CHO2 (Phosphatidylethanolamine N-methyltransferase), Candida albicans

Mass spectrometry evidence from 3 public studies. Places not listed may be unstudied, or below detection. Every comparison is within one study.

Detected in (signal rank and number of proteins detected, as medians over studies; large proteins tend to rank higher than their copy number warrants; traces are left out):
* cultured cells: rank 1900 of 3600 (3 studies, 940 to 2100)

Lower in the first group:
* YNB-NAG vs YNB minimal medium — Candida albicans SC5314 cells — 2.3-fold (n=4)
* Spider medium vs YNB minimal medium — Candida albicans SC5314 cells — 2.7-fold (n=4)